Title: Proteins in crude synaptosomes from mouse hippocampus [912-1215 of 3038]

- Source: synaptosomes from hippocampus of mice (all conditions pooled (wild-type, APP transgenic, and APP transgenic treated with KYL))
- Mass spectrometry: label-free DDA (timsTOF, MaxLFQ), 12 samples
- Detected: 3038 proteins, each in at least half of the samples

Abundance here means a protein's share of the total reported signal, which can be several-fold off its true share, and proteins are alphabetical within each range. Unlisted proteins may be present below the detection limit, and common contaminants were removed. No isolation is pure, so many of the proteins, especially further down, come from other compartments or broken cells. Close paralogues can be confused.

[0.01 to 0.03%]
symbol	description
Ablim1	Actin-binding LIM protein 1
Abr	Active breakpoint cluster region-related protein
Acot9	Acyl-coenzyme A thioesterase 9, mitochondrial
Acp6	Lysophosphatidic acid phosphatase type 6
Acsbg1	Long-chain-fatty-acid--CoA ligase ACSBG1
Actn4	Alpha-actinin-4
Actr1a	Alpha-centractin
Actr3b	Actin-related protein 3B
Adam11	Disintegrin and metalloproteinase domain-containing protein 11
Adh5	Alcohol dehydrogenase class-3
Ak5	Adenylate kinase isoenzyme 5
Akr1a1	Aldo-keto reductase family 1 member A1
Anxa11	Annexin A11
Ap1b1	AP-1 complex subunit beta-1
Ap2s1	AP-2 complex subunit sigma
Ap3b2	AP-3 complex subunit beta-2
Aplp1	Amyloid beta precursor like protein 1
Aqp4	Aquaporin-4
Arf4	ADP-ribosylation factor 4
Arfgap1	ADP-ribosylation factor GTPase-activating protein 1
Arhgap39	Rho GTPase-activating protein 39
Arhgef2	Rho guanine nucleotide exchange factor 2
Arl3	ADP-ribosylation factor-like protein 3
Armc10	Armadillo repeat-containing protein 10
Arpc5l	Actin-related protein 2/3 complex subunit 5-like protein
Arsb	Arylsulfatase B
Asph	Aspartyl/asparaginyl beta-hydroxylase
Astn1	Astrotactin-1
Atl1	Atlastin-1
Atl3	Atlastin-3
Atp5mg	ATP synthase F(0) complex subunit g, mitochondrial
Atp6v1d	V-type proton ATPase subunit D
Bcan	Brevican core protein
Begain	Brain-enriched guanylate kinase-associated protein
Bphl	Serine hydrolase BPHL
Cacna1e	Voltage-dependent R-type calcium channel subunit alpha-1E
Cacna2d3	Voltage-dependent calcium channel subunit alpha-2/delta-3
Cacnb3	Voltage-dependent L-type calcium channel subunit beta-3
Calb1	Calbindin
Calb2	Calretinin
Camk1d	Calcium/calmodulin-dependent protein kinase type 1D
Capza1	F-actin-capping protein subunit alpha-1
Cask	Peripheral plasma membrane protein CASK
Cbr1	Carbonyl reductase [NADPH] 1
Cdc42ep4	Cdc42 effector protein 4
Cdh11	Cadherin-11
Celf2	CUGBP Elav-like family member 2
Chl1	Neural cell adhesion molecule L1-like protein
Chmp6	Charged multivesicular body protein 6
Clptm1	Putative lipid scramblase CLPTM1
Cndp2	Cytosolic non-specific dipeptidase
Cnksr2	Connector enhancer of kinase suppressor of ras 2
Cnot3	CCR4-NOT transcription complex subunit 3
Cntfr	Ciliary neurotrophic factor receptor subunit alpha
Cntn2	Contactin-2
Cntnap2	Contactin-associated protein-like 2
Coq3	Ubiquinone biosynthesis O-methyltransferase, mitochondrial
Coq6	Ubiquinone biosynthesis monooxygenase COQ6, mitochondrial
Cracdl	Capping protein-inhibiting regulator of actin-like
Crat	Carnitine O-acetyltransferase
Crip2	Cysteine-rich protein 2
Csnk2a1	Casein kinase II subunit alpha
Csnk2b	Casein kinase II subunit beta
Ctnna1	Catenin alpha-1
Ctsl	Procathepsin L
Cttnbp2	Cortactin-binding protein 2
Cyb5r1	NADH-cytochrome b5 reductase 1
Cyrib	CYFIP-related Rac1 interactor B
Dag1	Dystroglycan 1
Dbnl	Drebrin-like protein
Dclk1	Serine/threonine-protein kinase DCLK1
Dclk2	Serine/threonine-protein kinase DCLK2
Dctn1	Dynactin subunit 1
Ddx5	Probable ATP-dependent RNA helicase DDX5
Decr1	2,4-dienoyl-CoA reductase [(3E)-enoyl-CoA-producing], mitochondrial
Dgkb	Diacylglycerol kinase beta
Dlgap2	Disks large-associated protein 2
Dnajb11	DnaJ homolog subfamily B member 11
Dnajc6	Auxilin
Dnm3	Dynamin-3
Dock4	Dedicator of cytokinesis protein 4
Dpysl5	Dihydropyrimidinase-related protein 5
Dync1i1	Cytoplasmic dynein 1 intermediate chain 1
Dync1i2	Cytoplasmic dynein 1 intermediate chain 2
Edc4	Enhancer of mRNA-decapping protein 4
Eif3j1	Eukaryotic translation initiation factor 3 subunit J-A
Eif5a	Eukaryotic translation initiation factor 5A-1
Elmo2	Engulfment and cell motility protein 2
Eloc	Elongin-C
Emb	Embigin
Endod1	Endonuclease domain-containing 1 protein
Ensa	Alpha-endosulfine
Epn2	Epsin-2
Ermn	Ermin
Etl4	Enhancer trap locus 4
Exoc3	Exocyst complex component 3
Exog	Nuclease EXOG, mitochondrial
Fam210a	Protein FAM210A
Fam98b	Protein FAM98B
Farsb	Phenylalanine--tRNA ligase beta subunit
Fasn	Fatty acid synthase
Fis1	Mitochondrial fission 1 protein
Fkbp1b	Peptidyl-prolyl cis-trans isomerase FKBP1B
Fkbp8	Peptidyl-prolyl cis-trans isomerase FKBP8
G3bp2	Ras GTPase-activating protein-binding protein 2
Gabbr1	Gamma-aminobutyric acid type B receptor subunit 1
Gabrb2	Gamma-aminobutyric acid receptor subunit beta-2
Gad2	Glutamate decarboxylase 2
Ganab	Neutral alpha-glucosidase AB
Gas7	Growth arrest-specific protein 7
Gdpd1	Lysophospholipase D GDPD1
Gpc1	Glypican-1
Gpc4	Glypican-4
Gpd1	Glycerol-3-phosphate dehydrogenase [NAD(+)], cytoplasmic
Gria3	Glutamate receptor 3
Grm5	Metabotropic glutamate receptor 5
Gsk3b	Glycogen synthase kinase-3 beta
Gstm5	Glutathione S-transferase Mu 5
H1-0	Histone H1.0
Hadh	Hydroxyacyl-coenzyme A dehydrogenase, mitochondrial
Hagh	Hydroxyacylglutathione hydrolase, mitochondrial
Hccs	Holocytochrome c-type synthase
Hibch	3-hydroxyisobutyryl-CoA hydrolase, mitochondrial
Hmgcl	Hydroxymethylglutaryl-CoA lyase, mitochondrial
Hmox2	Heme oxygenase 2
Hnrnpab	Heterogeneous nuclear ribonucleoprotein A/B
Hnrnpk	Heterogeneous nuclear ribonucleoprotein K
Homer3	Homer protein homolog 3
Hsd17b10	3-hydroxyacyl-CoA dehydrogenase type-2
Hsd17b12	Very-long-chain 3-oxoacyl-CoA reductase
Hsd17b4	Peroxisomal multifunctional enzyme type 2
Hspa1b	Heat shock 70 kDa protein 1B
Htra2	Serine protease HTRA2, mitochondrial
Hycc2	Hyccin 2
Igsf8	Immunoglobulin superfamily member 8
Iqgap2	Ras GTPase-activating-like protein IQGAP2
Iscu	Iron-sulfur cluster assembly enzyme ISCU
Itpka	Inositol-trisphosphate 3-kinase A
Itpr1	Inositol 1,4,5-trisphosphate-gated calcium channel ITPR1
Kcna1	Potassium voltage-gated channel subfamily A member 1
Kcnab2	Voltage-gated potassium channel subunit beta-2
Kcnip4	Kv channel-interacting protein 4
Kcnq2	Potassium voltage-gated channel subfamily KQT member 2
Kctd12	BTB/POZ domain-containing protein KCTD12
Kif3b	Kinesin-like protein KIF3B
Klc2	Kinesin light chain
Lin7c	Protein lin-7 homolog C
Lrrc57	Leucine-rich repeat-containing protein 57
Lxn	Latexin
Macf1	Microtubule-actin cross-linking factor 1, isoforms 1/2/3/4
Magi3	Membrane-associated guanylate kinase, WW and PDZ domain-containing protein 3
Mal2	Protein MAL2
Map1lc3b	Microtubule-associated protein 1 light chain 3 beta
Map7	Ensconsin
Mapk3	Mitogen-activated protein kinase 3
Mat2b	Methionine adenosyltransferase 2 subunit beta
Mblac2	Acyl-coenzyme A thioesterase MBLAC2
Mccc2	Methylcrotonoyl-CoA carboxylase beta chain, mitochondrial
Me3	NADP-dependent malic enzyme, mitochondrial
Metap2	Methionine aminopeptidase 2
Mink1	Misshapen-like kinase 1
Mpp2	MAGUK p55 subfamily member 2
Mprip	Myosin phosphatase Rho-interacting protein
Mras	Ras-related protein M-Ras
Mtcl3	Microtubule cross-linking factor 3
Mthfd1l	Monofunctional C1-tetrahydrofolate synthase, mitochondrial
Mtmr1	Phosphatidylinositol-3-phosphate phosphatase MTMR1
Myh9	Myosin-9
Nap1l4	Nucleosome assembly protein 1-like 4
Nars1	Asparagine--tRNA ligase, cytoplasmic
Ncdn	Neurochondrin
Ncl	Nucleolin
Ndrg4	Protein NDRG4
Ndufa6	NADH dehydrogenase [ubiquinone] 1 alpha subcomplex subunit 6
Ndufb6	NADH dehydrogenase [ubiquinone] 1 beta subcomplex subunit 6
Nefh	Neurofilament heavy polypeptide
Nfs1	Cysteine desulfurase
Nfu1	NFU1 iron-sulfur cluster scaffold homolog, mitochondrial
Nomo1	BOS complex subunit NOMO1
Npm1	Nucleophosmin
Nptx1	Neuronal pentraxin-1
Nrp1	Neuropilin-1
Ntrk3	NT-3 growth factor receptor
Numbl	Numb-like protein
Nwd2	NACHT and WD repeat domain-containing protein 2
Ociad2	OCIA domain-containing protein 2
Opalin	Opalin
Osbp	Oxysterol-binding protein 1
Otub1	Ubiquitin thioesterase OTUB1
Pacs1	Phosphofurin acidic cluster sorting protein 1
Pacsin2	Protein kinase C and casein kinase substrate in neurons protein 2
Pak1	Non-specific serine/threonine protein kinase
Pals2	Protein PALS2
Pcbp2	Poly(rC)-binding protein 2
Pck2	Phosphoenolpyruvate carboxykinase [GTP], mitochondrial
Pdcd6ip	Programmed cell death 6-interacting protein
Pdk2	[Pyruvate dehydrogenase (acetyl-transferring)] kinase isozyme 2, mitochondrial
Pdk3	[Pyruvate dehydrogenase (acetyl-transferring)] kinase isozyme 3, mitochondrial
Pdxp	Chronophin
Pex14	Peroxisomal membrane protein PEX14
Pex5l	PEX5-related protein
Pgam5	Serine/threonine-protein phosphatase PGAM5, mitochondrial
Pgm1	Phosphoglucomutase-1
Phyhipl	Phytanoyl-CoA hydroxylase-interacting protein-like
Pip4k2c	Phosphatidylinositol 5-phosphate 4-kinase type-2 gamma
Pitpna	Phosphatidylinositol transfer protein alpha isoform
Plgrkt	Plasminogen receptor (KT)
Ppa1	Inorganic pyrophosphatase
Ppfia2	Liprin-alpha-2
Ppid	Peptidyl-prolyl cis-trans isomerase D
Ppp1ca	Serine/threonine-protein phosphatase PP1-alpha catalytic subunit
Ppp2r2a	Serine/threonine-protein phosphatase 2A 55 kDa regulatory subunit B alpha isoform
Ppp2r5e	Serine/threonine-protein phosphatase 2A 56 kDa regulatory subunit epsilon isoform
Prickle2	Prickle-like protein 2
Prkaca	cAMP-dependent protein kinase catalytic subunit alpha
Prkce	Protein kinase C epsilon type
Prrt1	Proline-rich transmembrane protein 1
Prrt3	Proline-rich transmembrane protein 3
Psat1	Phosphoserine aminotransferase
Psma6	Proteasome subunit alpha type-6
Psmb1	Proteasome subunit beta type-1
Psmd4	26S proteasome non-ATPase regulatory subunit 4
Psmd6	26S proteasome non-ATPase regulatory subunit 6
Ptgr3	Prostaglandin reductase-3
Ptprd	Receptor-type tyrosine-protein phosphatase delta
Ptprg	Receptor-type tyrosine-protein phosphatase gamma
Pvalb	Parvalbumin alpha
Rab24	Ras-related protein Rab-24
Rab5a	Ras-related protein Rab-5A
Rab5b	Ras-related protein Rab-5B
Rab8b	Ras-related protein Rab-8B
Rabl6	Rab-like protein 6
Ranbp1	Ran-specific GTPase-activating protein
Rasal1	RasGAP-activating-like protein 1
Rdx	Radixin
Reep2	Receptor expression-enhancing protein 2
Rgs17	Regulator of G-protein signaling 17
Rhot1	Mitochondrial Rho GTPase 1
Rock2	Rho-associated protein kinase 2
Rpl13	Large ribosomal subunit protein eL13
Rpl15	Large ribosomal subunit protein eL15
Rpl31	Large ribosomal subunit protein eL31
Rpl38	Large ribosomal subunit protein eL38
Rpl8	Large ribosomal subunit protein uL2
Rpn2	Dolichyl-diphosphooligosaccharide--protein glycosyltransferase subunit 2
Rps16	Small ribosomal subunit protein uS9
Rps17	Small ribosomal subunit protein eS17
Rps21	Small ribosomal subunit protein eS21
Rufy3	Protein RUFY3
Sacs	Sacsin
Samm50	Sorting and assembly machinery component 50 homolog
Sbf1	Myotubularin-related protein 5
Sec61b	Protein transport protein Sec61 subunit beta
Septin2	Septin-2
Serbp1	SERPINE1 mRNA-binding protein 1
Sgip1	SH3-containing GRB2-like protein 3-interacting protein 1
Sgta	Small glutamine-rich tetratricopeptide repeat-containing protein alpha
Shank1	SH3 and multiple ankyrin repeat domains protein 1
Shank3	SH3 and multiple ankyrin repeat domains protein 3
Shisa7	Protein shisa-7
Sirt2	NAD-dependent protein deacetylase sirtuin-2
Skp1	S-phase kinase-associated protein 1
Slc12a2	Solute carrier family 12 member 2
Slc30a9	Proton-coupled zinc antiporter SLC30A9, mitochondrial
Slc39a10	Zinc transporter ZIP10
Slc4a10	Sodium-driven chloride bicarbonate exchanger
Slc9a1	Sodium/hydrogen exchanger 1
Snph	Syntaphilin
Snx1	Sorting nexin-1
Snx3	Sorting nexin-3
Sort1	Sortilin
Spr	Sepiapterin reductase
Sptbn4	Spectrin beta chain
Ssbp1	Single-stranded DNA-binding protein
Stmn3	Stathmin-3
Strn4	Striatin-4
Stxbp5l	Syntaxin-binding protein 5-like
Sub1	Activated RNA polymerase II transcriptional coactivator p15
Synpo	Synaptopodin
Tecr	Very-long-chain enoyl-CoA reductase
Tfg	TFG protein
Timm10	Mitochondrial import inner membrane translocase subunit Tim10
Timm50	Mitochondrial import inner membrane translocase subunit TIM50
Tjp1	Tight junction protein 1
Tln2	Talin-2
Tmed7	Transmembrane p24-trafficking protein 7
Tnik	Tnik protein
Tpd52	Tumor protein D52
Tppp3	Tubulin polymerization-promoting protein family member 3
Trim2	Tripartite motif-containing protein 2
Tsc22d1	TSC22 domain family protein 1
Ttyh3	Protein tweety homolog 3
Txnrd2	Thioredoxin reductase 2, mitochondrial
Ubap2l	Ubiquitin-associated protein 2-like
Ube2v1	Ubiquitin-conjugating enzyme E2 variant 1
Ubr4	E3 ubiquitin-protein ligase UBR4
Uqcc2	Ubiquinol-cytochrome c reductase complex assembly factor 2
Vamp1	Vesicle-associated membrane protein 1
Vamp7	Vesicle-associated membrane protein 7
Vat1	Synaptic vesicle membrane protein VAT-1 homolog
Vim	Vimentin
Vps11	Vacuolar protein sorting-associated protein 11 homolog
Vps29	Vacuolar protein sorting-associated protein 29
Yars1	Tyrosine--tRNA ligase, cytoplasmic